Title: XP_020945244.1 – transgelin-2, Sus scrofa

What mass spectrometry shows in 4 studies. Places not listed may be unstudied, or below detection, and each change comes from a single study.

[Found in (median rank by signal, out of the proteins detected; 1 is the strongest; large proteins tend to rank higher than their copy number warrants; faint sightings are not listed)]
- muscle satellite cells [rank 76 of 2700 (1 study)]
- maxillary alveolar bone [rank 86 of 430 (1 study)]
- mandibular alveolar bone [rank 88 of 400 (1 study)]
- skeletal muscle [rank 310 of 1800 (2 studies, 290 to 320)]
- skeletal muscle (thigh) [rank 340 of 1700 (1 study)]
- skeletal muscle (upper arm) [rank 340 of 1600 (1 study)]
- heart [rank 480 of 1300 (2 studies, 370 to 580)]

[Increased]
- skeletal muscle of domestic pigs | DMD exon 52 deletion vs wild type, younger than 1 week | 1.6x (n=4)
- skeletal muscle of domestic pigs | DMD exon 52 deletion vs wild type, 4 months old | 3.6x (n=4)